Arabidopsis thaliana At4g36390 CDK5RAP1-like protein

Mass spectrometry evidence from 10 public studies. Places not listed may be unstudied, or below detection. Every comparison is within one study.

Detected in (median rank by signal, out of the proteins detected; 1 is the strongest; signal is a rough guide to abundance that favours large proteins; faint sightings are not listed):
seedling  #2200 of 4700 (5 studies, 1800 to 3600)
whole plant  #3000 of 7700 (2 studies, 2300 to 3700)

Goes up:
bpg2-2 mutant vs wild type, in 3-day-old Arabidopsis thaliana seedlings: 1.7× (n=3)
lon1-1 mutant vs wild type Col-0, in 8-day-old dark-grown seedlings of Arabidopsis thaliana: 1.7× (n=3)

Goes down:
pNHP1 line vs wild type, in leaves of 28-day-old Arabidopsis thaliana plants: 2.5× (n=3)
pNHP2 line vs wild type, in leaves of 28-day-old Arabidopsis thaliana plants: quantified only in Wild type (n=3)
150 mM NaCl for 2 days vs untreated, in Col-0, in seedlings of Arabidopsis thaliana Col-0: 2.4× (n=3)
cycloheximide (24 h) vs no cycloheximide (24 h), wild type, in 15-day-old Arabidopsis thaliana Col-0 seedlings grown on MS agar with 1% sucrose: 3.8× (n=5)
carbon starvation vs control with carbon, in Arabidopsis thaliana Col-0 plants: 10× (n=4)
nitrogen starvation vs control with nitrogen, in Arabidopsis thaliana Col-0 plants: 8× (n=4)
carbon starvation vs control with carbon, in atg5 knockout, in Arabidopsis thaliana plants: 16× (n=4)
nitrogen starvation vs control with nitrogen, in atg5 knockout, in Arabidopsis thaliana plants: 6.9× (n=4); this study has 4 more such comparisons